Proteins near the C-terminal end of the lipid-transfer protein VPS13L1 in Plasmodium falciparum schizonts

VPS13L1 is a rod-shaped, bridge-like lipid transfer protein of the malaria parasite. Its N-terminal end binds the ER adaptor VAP, and the protein is proposed to channel lipids from the ER into the growing inner membrane complex during schizogony. Synchronized late-stage parasites carrying an FKBP tag at the C-terminus of endogenous VPS13L1 and expressing FRB-miniTurbo were given biotin with or without rapalog. Rapalog recruits the biotin ligase to the tag, and labelled proteins were then captured on streptavidin.

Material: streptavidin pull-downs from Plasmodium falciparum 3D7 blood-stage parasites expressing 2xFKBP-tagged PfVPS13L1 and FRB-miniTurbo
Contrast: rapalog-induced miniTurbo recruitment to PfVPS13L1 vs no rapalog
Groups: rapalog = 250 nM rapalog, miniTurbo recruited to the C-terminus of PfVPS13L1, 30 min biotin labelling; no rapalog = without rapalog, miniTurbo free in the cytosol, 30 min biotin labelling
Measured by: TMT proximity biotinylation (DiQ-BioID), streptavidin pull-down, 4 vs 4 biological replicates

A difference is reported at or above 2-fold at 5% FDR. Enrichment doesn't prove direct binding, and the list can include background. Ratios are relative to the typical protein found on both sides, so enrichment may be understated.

Of 416 proteins compared, 2 were enriched.

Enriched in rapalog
{"gene": "PF3D7_1346400", "description": "VPS13 domain-containing protein, putative", "fold change": "2.5x", "replicates agreeing": "4/4"}
{"gene": "PF3D7_1364000", "description": "Swt1-like HEPN domain-containing protein", "fold change": "2x", "replicates agreeing": "4/4"}

Besides the bait itself, the clearest enriched partner is a HEPN-domain protein. FKBP35, the parasite's own FKBP-domain protein, can bind rapalog and tether the ligase directly, so its enrichment is a rapalog artefact rather than evidence of proximity to VPS13L1.